Title: rplO 50S ribosomal protein L15, Citrobacter rodentium

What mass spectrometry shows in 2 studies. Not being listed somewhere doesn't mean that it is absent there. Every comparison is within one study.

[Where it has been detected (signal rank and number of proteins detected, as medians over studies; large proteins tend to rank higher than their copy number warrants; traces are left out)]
colon epithelium (Mus musculus with Citrobacter rodentium)	no. 3600 of 6300 (1 study)

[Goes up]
EpCAM+ colonic epithelial cells sorted from distal colon of C57BL/6 mice; wild-type C. rodentium-attached cells (6 dpi) vs uninfected: 21-fold (n=3)
EpCAM+ colonic epithelial cells sorted from distal colon of C57BL/6 mice; CRM12 C. rodentium-attached cells (6 dpi) vs uninfected: 7.1-fold (n=3)
EpCAM+ colonic epithelial cells sorted from distal colon of C57BL/6 mice; C. rodentium-attached vs non-attached cells, wild-type infection at 6 dpi: 8.7-fold (n=3)
EpCAM+ colonic epithelial cells sorted from distal colon of C57BL/6 mice; C. rodentium-attached vs non-attached cells, CRM12 infection at 6 dpi: 4.2-fold (n=3)